Title: Xenopus tropicalis ctnnd1 – Ctnnd1 protein

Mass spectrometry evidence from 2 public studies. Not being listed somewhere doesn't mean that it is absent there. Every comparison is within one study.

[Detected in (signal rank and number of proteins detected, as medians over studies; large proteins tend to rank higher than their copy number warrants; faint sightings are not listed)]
embryo — rank 730 of 1900 (1 study)
toe tip with claw — rank 980 of 2100 (1 study)
back skin — rank 1400 of 2100 (1 study)
toe tip — rank 1400 of 2300 (1 study)

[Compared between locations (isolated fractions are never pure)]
clawed inner toe tips vs back skin [Xenopus tropicalis]: 2.3× higher (n=3)